# lpxB, Lipid-A-disaccharide synthase in Francisella tularensis

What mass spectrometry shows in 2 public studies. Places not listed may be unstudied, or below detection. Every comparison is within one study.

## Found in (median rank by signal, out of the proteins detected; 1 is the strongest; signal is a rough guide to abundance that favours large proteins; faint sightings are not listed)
cultured cells	no. 440 of 1300 (1 study)

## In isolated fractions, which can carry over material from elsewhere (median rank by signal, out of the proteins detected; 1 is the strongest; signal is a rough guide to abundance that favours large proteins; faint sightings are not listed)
cultured cells, membranes	no. 240 of 1100 (1 study)

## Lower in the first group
membrane-enriched fraction of Francisella tularensis subsp. novicida U112 cultures | lpxD1 null mutant vs wild type, both at 21 °C | 1.6x (n=3)